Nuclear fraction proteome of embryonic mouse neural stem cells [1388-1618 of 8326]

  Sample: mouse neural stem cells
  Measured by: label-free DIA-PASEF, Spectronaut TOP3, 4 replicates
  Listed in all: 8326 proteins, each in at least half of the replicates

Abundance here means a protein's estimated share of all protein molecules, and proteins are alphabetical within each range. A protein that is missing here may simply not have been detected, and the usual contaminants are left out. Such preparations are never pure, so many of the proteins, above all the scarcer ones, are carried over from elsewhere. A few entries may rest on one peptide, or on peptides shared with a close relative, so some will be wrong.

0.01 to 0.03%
  Aatf – Protein AATF  annotated in: nucleus and nucleolus
  Acaa2 – 3-ketoacyl-CoA thiolase, mitochondrial  annotated in: mitochondrion
  Adam10 – Disintegrin and metalloproteinase domain-containing protein 10  annotated in: cell membrane and Golgi
  Adprh – ADP-ribosylhydrolase ARH1
  Agrn – Agrin  annotated in: synapse and cell membrane
  Ahctf1 – Protein ELYS  annotated in: chromosome and centromere
  Alcam – CD166 antigen  annotated in: cell membrane and cell projection
  Apmap – Adipocyte plasma membrane-associated protein  annotated in: membrane
  Apool – MICOS complex subunit Mic27  annotated in: mitochondrion
  Arid1b – AT-rich interactive domain-containing protein 1B  annotated in: nucleus
  Arpc5l – Actin-related protein 2/3 complex subunit 5-like protein  annotated in: cytoplasm and cytoskeleton
  Asf1a – Histone chaperone ASF1A  annotated in: nucleus and chromosome
  Atad5 – ATPase family AAA domain-containing protein 5  annotated in: nucleus
  Atp5f1e – ATP synthase F(1) complex subunit epsilon, mitochondrial  annotated in: mitochondrion
  Atp5mk – ATP synthase F(0) complex subunit k, mitochondrial  annotated in: mitochondrion
  Atxn2l – Ataxin-2-like protein  annotated in: membrane and cytoplasm
  Bach2 – Transcription regulator protein BACH2  annotated in: cytoplasm and nucleus
  Bud13 – BUD13 homolog  annotated in: nucleus
  Ccdc12 – Coiled-coil domain-containing protein 12
  Ccdc177 – Coiled-coil domain-containing protein 177
  Cdk2ap1 – Cyclin-dependent kinase 2-associated protein 1  annotated in: nucleus and chromosome
  Cdk9 – Cyclin-dependent kinase 9  annotated in: nucleus and cytoplasm
  Cenpa – Histone H3-like centromeric protein A  annotated in: nucleus and chromosome
  Cenpe – Centromere-associated protein E  annotated in: cytoplasm and cytoskeleton
  Clpp – ATP-dependent Clp protease proteolytic subunit, mitochondrial  annotated in: mitochondrion
  Cops4 – COP9 signalosome complex subunit 4  annotated in: cytoplasm and nucleus
  Cox6b1 – Cytochrome c oxidase subunit 6B1  annotated in: mitochondrion
  Cracd – Capping protein-inhibiting regulator of actin dynamics  annotated in: cytoplasm and cytosol
  Cul3 – Cullin-3  annotated in: nucleus and Golgi
  Cwc25 – Pre-mRNA-splicing factor CWC25 homolog  annotated in: nucleus
  Dcc – Netrin receptor DCC  annotated in: membrane
  Dctn4 – Dynactin subunit 4  annotated in: cytoplasm and cytoskeleton
  Dlg1 – Disks large homolog 1  annotated in: cell membrane and basolateral cell membrane
  Dmrta2 – Doublesex- and mab-3-related transcription factor A2  annotated in: nucleus
  Dnajb11 – DnaJ homolog subfamily B member 11  annotated in: endoplasmic reticulum
  Dnajc10 – DnaJ homolog subfamily C member 10  annotated in: endoplasmic reticulum
  Dynll2 – Dynein light chain 2, cytoplasmic  annotated in: cytoplasm and cytoskeleton
  Eif2s3x – Eukaryotic translation initiation factor 2 subunit 3, X-linked  annotated in: cytoplasm and cytosol
  Eif3i – Eukaryotic translation initiation factor 3 subunit I  annotated in: cytoplasm
  Eif4e – Eukaryotic translation initiation factor 4E  annotated in: cytoplasm and p-body
  Eif4h – Eukaryotic translation initiation factor 4H  annotated in: cytoplasm and perinuclear region
  Emc2 – ER membrane protein complex subunit 2  annotated in: endoplasmic reticulum
  Emc4 – ER membrane protein complex subunit 4  annotated in: endoplasmic reticulum
  Emc8 – ER membrane protein complex subunit 8  annotated in: endoplasmic reticulum
  Epb41l5 – Band 4.1-like protein 5  annotated in: cytoplasm and cell junction
  Fahd1 – Oxaloacetate tautomerase FAHD1, mitochondrial  annotated in: mitochondrion and cytoplasm
  Farsa – Phenylalanine--tRNA ligase alpha subunit  annotated in: cytoplasm
  Fasn – Fatty acid synthase  annotated in: cytoplasm and melanosome
  Fis1 – Mitochondrial fission 1 protein  annotated in: mitochondrion and peroxisome
  Fndc3a – Fibronectin type-III domain-containing protein 3A  annotated in: Golgi
  Foxk2 – Forkhead box protein K2  annotated in: nucleus and cytoplasm
  Gdpd1 – Lysophospholipase D GDPD1  annotated in: cytoplasm and membrane
  Gli3 – Transcriptional activator GLI3  annotated in: nucleus and cytoplasm
  Glud1 – Glutamate dehydrogenase 1, mitochondrial  annotated in: mitochondrion and endoplasmic reticulum
  Golga2 – Golgin subfamily A member 2  annotated in: Golgi and endoplasmic reticulum
  Gpm6b – Neuronal membrane glycoprotein M6-b  annotated in: membrane and cell membrane
  Gps1 – COP9 signalosome complex subunit 1  annotated in: cytoplasm and nucleus
  Grb10 – Growth factor receptor-bound protein 10  annotated in: cytoplasm
  Gtf2b – Transcription initiation factor IIB  annotated in: nucleus and chromosome
  Gtf2f1 – General transcription factor IIF subunit 1  annotated in: nucleus
  Hes5 – Transcription factor HES-5  annotated in: nucleus
  Hk1 – Hexokinase-1  annotated in: mitochondrion and cytoplasm
  Hmgn3 – High mobility group nucleosome-binding domain-containing protein 3  annotated in: nucleus
  Hspa14 – Heat shock 70 kDa protein 14  annotated in: cytoplasm and cytosol
  Iars1 – Isoleucine--tRNA ligase, cytoplasmic  annotated in: cytoplasm and cytosol
  Ints14 – Integrator complex subunit 14  annotated in: nucleus
  Ints4 – Integrator complex subunit 4  annotated in: nucleus and cytoplasm
  Ints6 – Integrator complex subunit 6  annotated in: nucleus and chromosome
  Irf2bp1 – Interferon regulatory factor 2-binding protein 1  annotated in: nucleus
  Ist1 – IST1 homolog  annotated in: cytoplasmic vesicle and cytoplasm
  Isy1 – Pre-mRNA-splicing factor ISY1 homolog  annotated in: nucleus
  Ivd – Isovaleryl-CoA dehydrogenase, mitochondrial  annotated in: mitochondrion
  Jmjd1c – Probable JmjC domain-containing histone demethylation protein 2C  annotated in: nucleus
  Kat8 – Histone acetyltransferase KAT8  annotated in: nucleus and chromosome
  Knl1 – Outer kinetochore KNL1 complex subunit KNL1  annotated in: nucleus and chromosome
  Lama5 – Laminin subunit alpha-5  annotated in: secreted and extracellular space
  Lnpk – Endoplasmic reticulum junction formation protein lunapark  annotated in: endoplasmic reticulum
  Lrriq1 – Leucine-rich repeat- and IQ domain-containing protein 1
  Lsm4 – U6 snRNA-associated Sm-like protein LSm4  annotated in: nucleus
  Mbtd1 – MBT domain-containing protein 1  annotated in: nucleus and chromosome
  Mcoln3 – Mucolipin-3  annotated in: early endosome membrane and late endosome membrane
  Med14 – Mediator of RNA polymerase II transcription subunit 14  annotated in: nucleus
  Med16 – Mediator of RNA polymerase II transcription subunit 16  annotated in: nucleus
  Med8 – Mediator of RNA polymerase II transcription subunit 8  annotated in: nucleus
  Mpdu1 – Mannose-P-dolichol utilization defect 1 protein  annotated in: membrane
  Mrpl45 – Large ribosomal subunit protein mL45  annotated in: mitochondrion
  Msh6 – DNA mismatch repair protein Msh6  annotated in: nucleus and chromosome
  Mta3 – Metastasis-associated protein MTA3  annotated in: nucleus and cytoplasm
  Mtch2 – Mitochondrial carrier homolog 2  annotated in: mitochondrion
  Mtco2 – Cytochrome c oxidase subunit 2  annotated in: mitochondrion
  Mthfd1l – Monofunctional C1-tetrahydrofolate synthase, mitochondrial  annotated in: mitochondrion
  Napa – Alpha-soluble NSF attachment protein  annotated in: cell membrane
  Ncoa6 – Nuclear receptor coactivator 6  annotated in: nucleus
  Ncstn – Nicastrin  annotated in: membrane and cytoplasmic vesicle membrane
  Ndufa12 – NADH dehydrogenase [ubiquinone] 1 alpha subcomplex subunit 12  annotated in: mitochondrion
  Ndufb6 – NADH dehydrogenase [ubiquinone] 1 beta subcomplex subunit 6  annotated in: mitochondrion
  Nedd8 – Ubiquitin-like protein NEDD8  annotated in: nucleus
  Nelfa – Negative elongation factor A  annotated in: nucleus
  Nfs1 – Cysteine desulfurase  annotated in: mitochondrion
  Nip7 – 60S ribosome subunit biogenesis protein NIP7 homolog  annotated in: nucleus and nucleolus
  Nipsnap1 – Protein NipSnap homolog 1  annotated in: mitochondrion
  Nkrf – NF-kappa-B-repressing factor  annotated in: nucleus and nucleolus
  Noc3l – Nucleolar complex protein 3 homolog  annotated in: nucleus and nucleolus
  Nol10 – Nucleolar protein 10  annotated in: nucleus and nucleolus
  Nop10 – H/ACA ribonucleoprotein complex subunit 3  annotated in: nucleus and nucleolus
  Nploc4 – Nuclear protein localization protein 4 homolog  annotated in: cytoplasm and cytosol
  Nrcam – Neuronal cell adhesion molecule  annotated in: cell membrane and cell projection
  Nvl – Nuclear valosin-containing protein-like  annotated in: nucleus and nucleolus
  Nxt1 – NTF2-related export protein 1  annotated in: nucleus and cytoplasm
  Oard1 – ADP-ribose glycohydrolase OARD1  annotated in: nucleus and nucleoplasm
  Pak1ip1 – p21-activated protein kinase-interacting protein 1  annotated in: nucleus and nucleolus
  Parn – Poly(A)-specific ribonuclease PARN  annotated in: nucleus and cytoplasm
  Parp2 – Poly [ADP-ribose] polymerase 2  annotated in: nucleus and chromosome
  Pbx2 – Pre-B-cell leukemia transcription factor 2  annotated in: nucleus
  Pdap1 – 28 kDa heat- and acid-stable phosphoprotein
  Pes1 – Pescadillo homolog  annotated in: nucleus and nucleolus
  Phip – PH-interacting protein  annotated in: nucleus
  Pkn2 – Serine/threonine-protein kinase N2  annotated in: cytoplasm and nucleus
  Plk1 – Serine/threonine-protein kinase PLK1  annotated in: nucleus and chromosome
  Plxnb3 – Plexin-B3  annotated in: cell membrane
  Pmf1 – Polyamine-modulated factor 1  annotated in: nucleus and chromosome
  Poglut1 – Protein O-glucosyltransferase 1  annotated in: endoplasmic reticulum
  Pola1 – DNA polymerase alpha catalytic subunit  annotated in: nucleus and cytoplasm
  Polr1a – DNA-directed RNA polymerase I subunit RPA1  annotated in: nucleus and nucleolus
  Polr1g – DNA-directed RNA polymerase I subunit RPA34  annotated in: nucleus and nucleolus
  Pom121 – Nuclear envelope pore membrane protein POM 121  annotated in: nucleus and nuclear pore complex
  Prdx4 – Peroxiredoxin-4  annotated in: cytoplasm and endoplasmic reticulum
  Preb – Guanine nucleotide-exchange factor SEC12  annotated in: endoplasmic reticulum and nucleus
  Prim2 – DNA primase large subunit
  Psat1 – Phosphoserine aminotransferase
  Psma4 – Proteasome subunit alpha type-4  annotated in: cytoplasm and nucleus
  Psma5 – Proteasome subunit alpha type-5  annotated in: cytoplasm and nucleus
  Psmb2 – Proteasome subunit beta type-2  annotated in: cytoplasm and nucleus
  Psmc5 – 26S proteasome regulatory subunit 8  annotated in: cytoplasm and nucleus
  Psmd8 – 26S proteasome non-ATPase regulatory subunit 8
  Pum2 – Pumilio homolog 2  annotated in: cytoplasm and cytoplasmic granule
  Rab6a – Ras-related protein Rab-6A  annotated in: Golgi and cytoplasmic vesicle
  Rab9a – Ras-related protein Rab-9A  annotated in: cell membrane and endoplasmic reticulum
  Rbm45 – RNA-binding protein 45  annotated in: cytoplasm and nucleus
  Rcn3 – Reticulocalbin-3  annotated in: endoplasmic reticulum
  Rpa3 – Replication protein A 14 kDa subunit  annotated in: nucleus
  Rpf2 – Ribosome production factor 2 homolog  annotated in: nucleus and nucleolus
  Rpl34 – Large ribosomal subunit protein eL34  annotated in: cytoplasm and cytosol
  Rpl37a – Large ribosomal subunit protein eL43  annotated in: cytoplasm
  Rprd2 – Regulation of nuclear pre-mRNA domain-containing protein 2
  Sap130 – Histone deacetylase complex subunit SAP130  annotated in: nucleus
  Scarb2 – Lysosome membrane protein 2  annotated in: lysosome
  Sdad1 – Protein SDA1 homolog  annotated in: nucleus and nucleolus
  Sec62 – Translocation protein SEC62  annotated in: endoplasmic reticulum
  Slc25a1 – Tricarboxylate transport protein, mitochondrial  annotated in: mitochondrion
  Slc4a1 – Band 3 anion transport protein  annotated in: cell membrane and basolateral cell membrane
  Slc7a5 – Large neutral amino acids transporter small subunit 1  annotated in: apical cell membrane and cell membrane
  Slx9 – Ribosome biogenesis protein SLX9 homolog  annotated in: nucleus and nucleolus
  Smc5 – Structural maintenance of chromosomes protein 5  annotated in: nucleus and chromosome
  Smc6 – Structural maintenance of chromosomes protein 6  annotated in: nucleus and chromosome
  Sparc – SPARC  annotated in: secreted and extracellular space
  Spcs3 – Signal peptidase complex subunit 3  annotated in: endoplasmic reticulum
  Spen – Msx2-interacting protein  annotated in: nucleus
  Srbd1 – S1 RNA-binding domain-containing protein 1
  Srgap2 – SLIT-ROBO Rho GTPase-activating protein 2  annotated in: cell membrane and cell projection
  Strap – Serine-threonine kinase receptor-associated protein  annotated in: cytoplasm and nucleus
  Suclg1 – Succinate--CoA ligase [ADP/GDP-forming] subunit alpha, mitochondrial  annotated in: mitochondrion
  Suclg2 – Succinate--CoA ligase [GDP-forming] subunit beta, mitochondrial  annotated in: mitochondrion
  Tbc1d10b – TBC1 domain family member 10B  annotated in: cytoplasm
  Tbl1x – F-box-like/WD repeat-containing protein TBL1X  annotated in: nucleus
  Tcf12 – Transcription factor 12  annotated in: nucleus
  Tm9sf2 – Transmembrane 9 superfamily member 2  annotated in: endosome membrane and Golgi
  Tmed9 – Transmembrane emp24 domain-containing protein 9  annotated in: endoplasmic reticulum and Golgi
  Tmx4 – Thioredoxin-related transmembrane protein 4  annotated in: nucleus and endoplasmic reticulum
  Tomm20 – Mitochondrial import receptor subunit TOM20 homolog  annotated in: mitochondrion
  Tomm22 – Mitochondrial import receptor subunit TOM22 homolog  annotated in: mitochondrion
  Tomm40 – Mitochondrial import receptor subunit TOM40 homolog  annotated in: mitochondrion
  Top3b – DNA topoisomerase 3-beta-1
  Tram1 – Translocating chain-associated membrane protein 1  annotated in: endoplasmic reticulum
  Trim33 – E3 ubiquitin-protein ligase TRIM33  annotated in: nucleus
  Uba1 – Ubiquitin-like modifier-activating enzyme 1  annotated in: cytoplasm and mitochondrion
  Ubl5 – Ubiquitin-like protein 5  annotated in: cytoplasm and nucleus
  Ubp1 – Upstream-binding protein 1  annotated in: nucleus
  Utp6 – U3 small nucleolar RNA-associated protein 6 homolog  annotated in: nucleus and nucleolus
  Wdr70 – WD repeat-containing protein 70
  Zc3hc1 – Zinc finger C3HC-type protein 1  annotated in: nucleus
  Zfp91 – E3 ubiquitin-protein ligase ZFP91  annotated in: nucleus
  Znf532 – Zinc finger protein 532  annotated in: nucleus
  Znf609 – Zinc finger protein 609  annotated in: nucleus
  Znf629 – Zinc finger protein 629  annotated in: nucleus
  Znf771 – Zinc finger protein 771  annotated in: nucleus
  Zscan21 – Zinc finger and SCAN domain-containing protein 21  annotated in: nucleus

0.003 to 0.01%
  Actr1b – Beta-centractin  annotated in: cytoplasm and cytoskeleton
  Anapc5 – Anaphase-promoting complex subunit 5  annotated in: nucleus and cytoplasm
  Anln – Anillin  annotated in: nucleus and cytoplasm
  Arcn1 – Coatomer subunit delta  annotated in: cytoplasm and Golgi
  Arpc1a – Actin-related protein 2/3 complex subunit 1A  annotated in: cytoplasm and cytoskeleton
  Atad3a – ATPase family AAA domain-containing protein 3A  annotated in: mitochondrion
  Bag6 – Large proline-rich protein BAG6  annotated in: cytoplasm and cytosol
  Bend3 – BEN domain-containing protein 3  annotated in: nucleus and nucleolus
  Clp1 – Polyribonucleotide 5'-hydroxyl-kinase Clp1  annotated in: nucleus
  Copz1 – Coatomer subunit zeta-1  annotated in: cytoplasm and Golgi
  Cpsf4 – Cleavage and polyadenylation specificity factor subunit 4  annotated in: nucleus
  Ctsd – Cathepsin D  annotated in: lysosome and melanosome
  Cyb5a – Cytochrome b5  annotated in: endoplasmic reticulum and microsome membrane
  Dync1li1 – Cytoplasmic dynein 1 light intermediate chain 1  annotated in: cytoplasm and chromosome
  Eif4b – Eukaryotic translation initiation factor 4B
  Eloc – Elongin-C  annotated in: nucleus
  Ercc2 – General transcription and DNA repair factor IIH helicase subunit XPD  annotated in: nucleus and cytoplasm
  Ergic1 – Endoplasmic reticulum-Golgi intermediate compartment protein 1  annotated in: endoplasmic reticulum and Golgi
  Fscn1 – Fascin  annotated in: cytoplasm and cytosol
  Gmip – GEM-interacting protein
  Grsf1 – G-rich sequence factor 1  annotated in: mitochondrion
  Hacd3 – Very-long-chain (3R)-3-hydroxyacyl-CoA dehydratase 3  annotated in: endoplasmic reticulum
  Hdac6 – Protein deacetylase HDAC6  annotated in: cytoplasm and cytoskeleton
  Hspa2 – Heat shock-related 70 kDa protein 2  annotated in: cytoplasm and cytoskeleton
  Itsn1 – Intersectin-1  annotated in: endomembrane system and synapse
  Med30 – Mediator of RNA polymerase II transcription subunit 30  annotated in: nucleus
  Mthfd1 – C-1-tetrahydrofolate synthase, cytoplasmic  annotated in: cytoplasm
  Ndufa3 – NADH dehydrogenase [ubiquinone] 1 alpha subcomplex subunit 3  annotated in: mitochondrion
  Ndufa9 – NADH dehydrogenase [ubiquinone] 1 alpha subcomplex subunit 9, mitochondrial  annotated in: mitochondrion
  Nsl1 – Kinetochore-associated protein NSL1 homolog  annotated in: nucleus and chromosome
  Pmpca – Mitochondrial-processing peptidase subunit alpha  annotated in: mitochondrion
  Psma2 – Proteasome subunit alpha type-2  annotated in: cytoplasm and nucleus
  Psmc3 – 26S proteasome regulatory subunit 6A  annotated in: cytoplasm and nucleus
  Qars1 – Glutamine--tRNA ligase  annotated in: cytoplasm and cytosol
  Ranbp9 – Ran-binding protein 9  annotated in: cytoplasm and cell membrane
  Rassf1 – Ras association domain-containing protein 1  annotated in: cytoplasm and cytoskeleton
  Rpl7l1 – Large ribosomal subunit protein uL30-like 1
  Setd2 – Histone-lysine N-methyltransferase SETD2  annotated in: nucleus and chromosome
  Shprh – E3 ubiquitin-protein ligase SHPRH
  Sox5 – Transcription factor SOX-5  annotated in: nucleus
  Sumo1 – Small ubiquitin-related modifier 1  annotated in: nucleus and cytoplasm
  Timeless – Protein timeless homolog  annotated in: nucleus and chromosome
  Tmem214 – Transmembrane protein 214  annotated in: endoplasmic reticulum
  Ube2m – NEDD8-conjugating enzyme Ubc12